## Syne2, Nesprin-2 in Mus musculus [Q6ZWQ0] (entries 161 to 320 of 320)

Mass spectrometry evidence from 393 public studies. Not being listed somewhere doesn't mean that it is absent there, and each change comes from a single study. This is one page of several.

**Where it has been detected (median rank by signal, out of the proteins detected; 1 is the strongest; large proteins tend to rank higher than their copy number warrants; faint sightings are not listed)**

  pre-B cells	#2000 of 3100 (1 study)
  adipose tissue	#2900 of 6500 (1 study)
  thymus	#2200 of 3500 (1 study)
  stomach	#3200 of 7700 (3 studies, 2200 to 3300)
  pancreatic islets	#3100 of 7200 (4 studies, 2600 to 4300)
  brain	#3100 of 6900 (13 studies, middle half 2500 to 3500)
  kidney tubules	#2900 of 6100 (2 studies, 2500 to 3200)
  nucleus pulposus	#2400 of 4300 (1 study)
  CD8+ T cells	#3100 of 6800 (8 studies, middle half 1600 to 3300)
  sciatic nerve	#3100 of 6700 (4 studies, 2000 to 4300)
  GT1-7 cells	#2400 of 4200 (1 study)
  primary neurons	#3600 of 9200 (1 study)
  gastruloids	#2500 of 4400 (1 study)
  liver endothelial cells	#2400 of 4100 (1 study)
  Pfa1 cells	#2400 of 4100 (1 study)
  astrocytes	#3100 of 6800 (2 studies, 3100 to 3200)
  spinal cord	#3200 of 6900 (1 study)
  large intestine	#3300 of 7300 (1 study)
  gonadal white adipocytes	#3400 of 7600 (1 study)
  intestinal organoids	#2600 of 4600 (1 study)
  skeletal muscle	#2500 of 4200 (6 studies, 620 to 4600)
  small intestine	#3100 of 6000 (2 studies, 3000 to 3300)
  spinal cord neural stem cells	#3000 of 5400 (1 study)
  spleen B cells	#3100 of 5300 (1 study)
  bone marrow	#3700 of 7600 (2 studies, 3700 to 3800)
  gonadal adipose tissue	#3500 of 6400 (1 study)
  tenocytes	#3400 of 6200 (1 study)
  peritoneal exudate cells	#3000 of 4700 (1 study)
  colon (Mus musculus with Citrobacter rodentium)	#3000 of 4700 (1 study)
  bEnd.3 cells	#3300 of 5600 (1 study)
  microglia	#4000 of 8500 (2 studies, 3600 to 4400)
  forebrain excitatory neurons	#3000 of 4700 (1 study)
  late 2-cell embryo	#3200 of 5200 (2 studies, 2900 to 3600)
  gastrocnemius muscle	#3100 of 4700 (2 studies, 2800 to 3400)
  bone marrow inflammatory monocytes	#3800 of 6700 (1 study)
  subcutaneous white adipose tissue	#3600 of 6100 (3 studies, 2800 to 4000)
  mini-oocytes	#3600 of 6000 (1 study)
  pericytes	#3300 of 5000 (1 study)
  pluripotent stem cells	#4000 of 7000 (1 study)
  striatum	#4400 of 8300 (2 studies, 4200 to 4700)
  AML12 cells	#3700 of 5600 (2 studies, 2500 to 4900)
  hippocampus	#4200 of 7300 (5 studies, 1800 to 4900)
  skin fibroblasts	#3700 of 5400 (1 study)
  small cell lung cancer cells	#4000 of 5700 (1 study)
  Th2 cells	#4500 of 7200 (2 studies, 4100 to 4800)
  cortex	#4300 of 6700 (1 study)
  peritoneal macrophages	#4600 of 6800 (1 study)
  hippocampal graft (Homo sapiens with Mus musculus)	#5000 of 7600 (1 study)

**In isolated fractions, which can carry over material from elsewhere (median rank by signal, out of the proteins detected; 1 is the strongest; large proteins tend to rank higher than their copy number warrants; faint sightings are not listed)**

  pancreas, soluble fraction	#99 of 4000 (1 study)
  neocortex, 80S ribosomes	#240 of 2200 (1 study)
  neocortex, polysomes	#260 of 2000 (1 study)
  forebrain excitatory neurons, nucleus	#310 of 2100 (1 study)
  early differentiated embryonic stem cells, chromatin	#510 of 4200 (1 study)
  stem cells, chromatin	#600 of 4600 (1 study)
  embryonic stem cells, nucleus	#580 of 3100 (1 study)
  iKras PDAC cells, RNA-bound proteins (OOPS interface)	#540 of 2600 (1 study)
  dermal microvascular endothelial cells, extracellular vesicles	#610 of 3300 (1 study)
  striatum, synaptic membranes	#680 of 3000 (1 study)
  brain, pericentric heterochromatin	#670 of 2800 (1 study)
  C2C12 cells, nucleus	#1000 of 5800 (1 study)
  cerebellum, synaptic membranes	#730 of 3000 (1 study)
  embryonic stem cells, chromatin	#1200 of 7900 (1 study)
  hippocampus, synaptic membranes	#800 of 2900 (1 study)
  prefrontal cortex, synaptic membranes	#900 of 3100 (1 study)
  pluripotent stem cells, chromatin	#1500 of 5600 (1 study)
  lung, nuclear extract	#1900 of 7400 (1 study)
  kidney, nuclear extract	#1900 of 7200 (1 study)
  bone marrow, membranes	#2200 of 8500 (1 study)

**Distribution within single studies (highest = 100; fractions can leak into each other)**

  glomerular endothelial cells 100, mesangial cells 64, podocytes 43
  kidney 100, liver 46, brain 42
  kidney 100, liver 51, brain 51
  lung 100, kidney 84, heart 76, large intestine 74, down to brain 38
  paw skin 100, dorsal root ganglion 90, sciatic nerve 83, dorsal spinal cord 11
  fractions of neural stem cells: nucleus 100, whole 36, cytosol 11
  fractions of 4T1 cells: 2800 g pellet 100, large extracellular vesicles 98, motile vesicles 75, small extracellular vesicles 59, down to blebbisomes 35

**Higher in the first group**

  anti-IgM (40 h) vs naive, in B cells purified from lymph nodes of adult C57BL/6 mice: 7.1× (n=3)
  anti-IgM + anti-CD40 (40 h) vs naive, in B cells purified from lymph nodes of adult C57BL/6 mice: 4.2× (n=3)
  leukemia with heterozygous mutant IL7R vs control pro/pre-B cells, in sorted CD45-intermediate B220-intermediate IgM-negative pro- and pre-B cell precursors from bone marrow of mice: 2.4× (n=3)
  Ant2 knockout vs wild type, in CD8 T cells from spleen of mice: quantified only in Ant2 knockout (n=5)
  wild-type C. rodentium-attached cells (6 dpi) vs uninfected, in EpCAM+ colonic epithelial cells sorted from distal colon of C57BL/6 mice: 1.4× (n=3)
  CRM12 C. rodentium-attached cells (6 dpi) vs uninfected, in EpCAM+ colonic epithelial cells sorted from distal colon of C57BL/6 mice: 1.5× (n=3)
  C. rodentium-attached vs non-attached cells, wild-type infection at 6 dpi, in EpCAM+ colonic epithelial cells sorted from distal colon of C57BL/6 mice: 1.4× (n=3)
  C. rodentium-attached vs non-attached cells, CRM12 infection at 6 dpi, in EpCAM+ colonic epithelial cells sorted from distal colon of C57BL/6 mice: 1.6× (n=3)
  day 3 vs day 0 of reprogramming, wild-type, in mouse embryonic fibroblasts and early iPSC colonies during reprogramming with Yamanaka factors: 1.7× (n=3)
  day 3 vs day 0 of reprogramming, CYLD-deficient, in mouse embryonic fibroblasts and early iPSC colonies during reprogramming with Yamanaka factors: 1.8× (n=3)
  120 h vs 0 h, in mouse embryonic stem cell-derived gastruloids: 2× (n=3)
  unilateral ureteral obstruction vs sham operation, in kidney of adult mice: 12× (n=5)
  Pkd1nl/nl vs wild type, in extracted fraction of kidneys from mice: 3.8× (n=4)
  4F mini-oocytes (day 21) vs in vivo fully grown oocytes, in oocyte-like cells (mini-oocytes) induced in culture from mouse embryonic stem cells vs fully grown oocytes collected from ovaries of mice: 1.7× (n=3)
  postnatal day 5 vs day 2, in oocytes isolated from mouse ovaries: 2.8× (n=6)
  round spermatids vs late diplotene spermatocytes, in sorted male germ cells from mouse testis: 1.6× (n=3)
  early pachytene vs zygotene spermatocytes, in sorted male germ cells from mouse testis: 1.8× (n=3)

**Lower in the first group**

  trametinib plus nintedanib (7 days) vs untreated, in secreted proteins in concentrated culture supernatant of mouse 9091 pancreatic cancer cells: 1.8× (n=3)
  LPS + IL-4 stimulation vs naive, in primary B cells from mouse lymph nodes, activated in culture: 13× (n=3)
  activated vs naive, in primary B cells from mouse lymph nodes: 38× (n=3)
  LPS and IL-4 (24 h) vs naive, in CD19+ B cells sorted from lymph nodes of adult C57BL/6 mice: 4.1× (n=3)
  TLR9 ligand added vs none, in wild-type B cells stimulated with anti-IgM and anti-CD40, in splenic CD23+ B cells from mice, purified and stimulated in vitro: 3.1× (n=4)
  TLR9 ligand added vs none, in Rock1 knockout B cells stimulated with anti-IgM and anti-CD40, in splenic CD23+ B cells from mice, purified and stimulated in vitro: 3.3× (n=4)
  anti-CD40 (40 h) vs naive, in B cells purified from lymph nodes of adult C57BL/6 mice: 1.8× (n=3)
  anti-CD40 + IL-4 (40 h) vs naive, in B cells purified from lymph nodes of adult C57BL/6 mice: 1.9× (n=3)
  anti-IgM + anti-CD40 + IL-4 (40 h) vs naive, in B cells purified from lymph nodes of adult C57BL/6 mice: 2.1× (n=3)
  CD3/CD28 activation for 24 h vs non-stimulated, empty vector, in primary CD4+ T cells from mice transduced with an empty vector: 2.5× (n=4)
  CD3/CD28 activation for 48 h vs non-stimulated, empty vector, in primary CD4+ T cells from mice transduced with an empty vector: 3.4× (n=4)
  DSS colitis day 80 vs healthy, in decellularized extracellular matrix of colon from mice: 1.6× (n=5)
  ZNG1 mutant vs wild type, both with Beng50, in cultured mouse cells with mutant ZNG1 vs cultured mouse cells with wild-type ZNG1: 2× (n=4)
  CHIR99021 only (PD0325901 withdrawn) for 3 days vs 2iL, in mouse E14Tg2a embryonic stem cells: quantified only in 2iL control (n=3)
  Elp3 knockout vs control, both with 50 nM rapamycin, in mouse EPP2 pancreatic cancer cells with doxycycline-induced Cas9: 1.5× (n=5)
  medium from Atg7 knockout adipocytes vs medium from wild type adipocytes, both on high-fat diet, in medium conditioned for 24 h by gonadal white adipose tissue adipocytes from high-fat-diet-fed mice: 1.8× (n=4)
  heterozygous Chchd10 mutant knock-in vs wild type, in heart tissue of mice: 1.7× (n=4)
  wild-type Citrobacter rodentium infection vs uninfected, in intestinal epithelial cells isolated from the colon of mice: 1.5× (n=2)
  liver-specific Lonp1 knockout vs wild type, in liver of mice: 1.6× (n=3)
  bleomycin vs saline, in Vcan heterozygous mice, in lung tissue of mice: 1.8× (n=3)
  IL-4 vs untreated, in cultured primary mouse mast cells: 1.7× (n=4)
  IgE and IL-4 vs untreated, in cultured primary mouse mast cells: 2× (n=4)
  IgE and IL-33 vs untreated, in cultured primary mouse mast cells: 1.7× (n=4)
  IL-4 and IL-33 vs untreated, in cultured primary mouse mast cells: 2.7× (n=4)
  IgE, IL-4 and IL-33 vs untreated, in cultured primary mouse mast cells: 3.6× (n=4)
  Ndufs4 knockout vs non-targeting control, in allograft tumors of mouse melanoma cells grown in C57BL/6 mice: 1.4× (n=4)
  P0 vs E17, in neocortex lysate of CD-1 mice: 2.5× (n=3)
  E17 vs E15.5, in polysome fraction from neocortex of CD-1 mice: 1.7× (n=3)
  postnatal day 15 vs day 10, in oocytes isolated from mouse ovaries: 2.6× (n=6)
  imiquimod with vehicle gel vs vehicle gel only, in back skin of adult mice: 1.5× (n=6)
  zygotene vs leptotene spermatocytes, in sorted male germ cells from mouse testis: 2.7× (n=3)

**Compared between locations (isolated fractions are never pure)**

  pericentric heterochromatin vs whole nuclei, brain, in Mus musculus brain: 9.8× higher (n=3)
  isolated brain endothelial cells vs full brain tissue, in Mus musculus: 84× higher (n=4)
  dorsal spinal cord vs dorsal root ganglia, in Mus musculus: 8.2× lower (n=6)
  BFP-positive vs reporter-negative cells, in FACS-sorted cells from mouse embryonic stem cell-derived gastruloids: 1.6× lower (n=3)
  GFP-positive vs reporter-negative cells, in FACS-sorted cells from mouse embryonic stem cell-derived gastruloids: 1.5× lower (n=3)
  RFP-positive vs reporter-negative cells, in FACS-sorted cells from mouse embryonic stem cell-derived gastruloids: 1.7× lower (n=3)
  kidney vs brain, in Mus musculus: 2.4× higher (n=2)
  kidney vs brain, in Mus musculus: 1.9× higher (n=2)
  kidney vs liver, ZT4, in Mus musculus nuclear extract: 2.6× higher (n=3)
  kidney vs liver, ZT7, in Mus musculus nuclear extract: 3.8× higher (n=3)
  kidney vs liver, ZT10, in Mus musculus nuclear extract: 4.2× higher (n=3)
  lung vs liver, ZT7, in Mus musculus nuclear extract: 2.9× higher (n=3)
  lung vs liver, ZT10, in Mus musculus nuclear extract: 5.1× higher (n=3)
  mesangial cells vs endothelial cells, in Mus musculus: 1.6× lower (n=5)
  nucleus vs whole cell input, in mouse neural stem cells: 2.8× higher (n=4)
  nucleus vs cytosol, in mouse neural stem cells: 8.4× higher (n=4)
  podocytes vs endothelial cells, in Mus musculus: 2.3× lower (n=5)

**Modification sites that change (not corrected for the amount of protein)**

  S166 phosphorylation (Q6ZWQ0): 32 °C vs 37 °C, both in 350 mOsm/l medium, in quiescent primary lung fibroblasts from mice, grown to confluence in culture: 1.8× higher (n=2)
  S3672 phosphorylation (Q6ZWQ0): 450 mOsm/l medium vs 350 mOsm/l control, both at 37 °C, in quiescent primary lung fibroblasts from mice, grown to confluence in culture: 1.6× lower (n=2)
  S4114 phosphorylation (Q6ZWQ0): Fgfr2 lacking exon 18 overexpression vs GFP, in mouse NMuMG mammary epithelial cells stably expressing the indicated construct: quantified only in GFP control (n=4)
  S4184 phosphorylation (Q6ZWQ0): chronic insulin vs untreated, both insulin-stimulated, in mouse 3T3-L1 adipocytes differentiated in culture: 2.7× lower (n=4)
  S4184 phosphorylation (Q6ZWQ0): TNF vs untreated, both insulin-stimulated, in mouse 3T3-L1 adipocytes differentiated in culture: 1.9× lower (n=4)
  S4184 phosphorylation (Q6ZWQ0): antimycin A vs untreated, both insulin-stimulated, in mouse 3T3-L1 adipocytes differentiated in culture: 1.6× lower (n=4)
  S4188 phosphorylation (Q6ZWQ0): insulin (100 nM, 10 min) vs no insulin, in control cells, in mouse 3T3-L1 adipocytes differentiated in culture: 17× higher (n=6)
  S4188 phosphorylation (Q6ZWQ0): chronic insulin vs untreated, both insulin-stimulated, in mouse 3T3-L1 adipocytes differentiated in culture: 31× lower (n=4)
  S4188 phosphorylation (Q6ZWQ0): TNF vs untreated, both insulin-stimulated, in mouse 3T3-L1 adipocytes differentiated in culture: 2.1× lower (n=4)
  S6376 phosphorylation (Q6ZWQ0): insulin (100 nM, 10 min) vs no insulin, in control cells, in mouse 3T3-L1 adipocytes differentiated in culture: quantified only in control insulin (n=6)
  S6379 phosphorylation (Q6ZWQ0): insulin (100 nM, 10 min) vs no insulin, in control cells, in mouse 3T3-L1 adipocytes differentiated in culture: 11× higher (n=6)
  S6379 phosphorylation (Q6ZWQ0): insulin (100 nM, 10 min) vs no insulin, in MPQ-treated cells, in mouse 3T3-L1 adipocytes differentiated in culture: 10× higher (n=4)
  S6379 phosphorylation (Q6ZWQ0): chronic insulin vs untreated, both insulin-stimulated, in mouse 3T3-L1 adipocytes differentiated in culture: 3.3× lower (n=4)
  S6379 phosphorylation (Q6ZWQ0): dexamethasone vs untreated, both insulin-stimulated, in mouse 3T3-L1 adipocytes differentiated in culture: 1.9× lower (n=4); this study has 2 more such comparisons
  S6448 phosphorylation (Q6ZWQ0): TrkC D240A;D242A knock-in vs wild type, in cortex of 4-6 week-old mice: 1.7× lower (n=4)
  S6492 phosphorylation (Q6ZWQ0): pilocarpine-induced status epilepticus vs mock treatment, both 4 h after, diazepam given to both, in hippocampus of adult male C57BL/6N mice: 1.6× lower (n=4)
  S6492 phosphorylation (Q6ZWQ0): pilocarpine-induced status epilepticus vs mock treatment, both 24 h after, diazepam given to both, in hippocampus of adult male C57BL/6N mice: 1.4× lower (n=4)
  S795 phosphorylation (Q6ZWQ0): TNF vs untreated, both unstimulated, in mouse 3T3-L1 adipocytes differentiated in culture: 2.9× lower (n=4)
  T4195 phosphorylation (Q6ZWQ0): dexamethasone vs untreated, both unstimulated, in mouse 3T3-L1 adipocytes differentiated in culture: 2.6× lower (n=4)
  T6489 phosphorylation (Q6ZWQ0): TrkC D240A;D242A knock-in vs wild type, in cortex of 4-6 week-old mice: 1.5× higher (n=4)